== Cavia porcellus Wdr44, WD repeat-containing protein 44 [XP_003467646.1] ==

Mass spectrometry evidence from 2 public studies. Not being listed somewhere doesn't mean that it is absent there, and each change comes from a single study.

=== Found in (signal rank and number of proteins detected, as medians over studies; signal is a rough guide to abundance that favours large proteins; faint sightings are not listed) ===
retina: no. 470 of 6600 (1 study)
choroid: no. 1200 of 6700 (1 study)
sclera: no. 1600 of 6100 (1 study)

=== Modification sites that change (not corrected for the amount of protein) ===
S162 phosphorylation (XP_003467646.1): left ventricle free wall of guinea pig hearts | aortic constriction plus isoproterenol heart failure vs sham control | 2.6x higher (n=4)
S162 phosphorylation (XP_003467646.1): left ventricle free wall of guinea pig hearts | SB p38 inhibitor treatment vs no inhibitor, both in aortic constriction plus isoproterenol heart failure | 2.4x lower (n=4)
S219 phosphorylation (XP_003467646.1): left ventricle free wall of guinea pig hearts | aortic constriction plus isoproterenol heart failure vs sham control | 1.8x higher (n=4)
S219 phosphorylation (XP_003467646.1): left ventricle free wall of guinea pig hearts | SB p38 inhibitor treatment vs no inhibitor, both in aortic constriction plus isoproterenol heart failure | 1.8x lower (n=4)